# NAA40 (N-alpha-acetyltransferase 40) in Gallus gallus [A0A1D5P6G2]

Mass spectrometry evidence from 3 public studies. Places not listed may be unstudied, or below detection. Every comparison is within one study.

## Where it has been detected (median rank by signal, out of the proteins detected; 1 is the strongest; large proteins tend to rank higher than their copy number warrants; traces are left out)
midbrain — rank 1500 of 5800 (1 study)
chondrogenic micromass culture — rank 1800 of 5900 (1 study)
brain — rank 4400 of 6300 (1 study)

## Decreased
day 15 vs day 1 of chondrogenic culture [chondrogenic micromass cultures from chicken embryonic limb bud chondroprogenitor cells]: 3.3-fold (n=3)
day 6 vs day 1 of chondrogenic culture [chondrogenic micromass cultures from chicken embryonic limb bud chondroprogenitor cells]: 1.6-fold (n=3)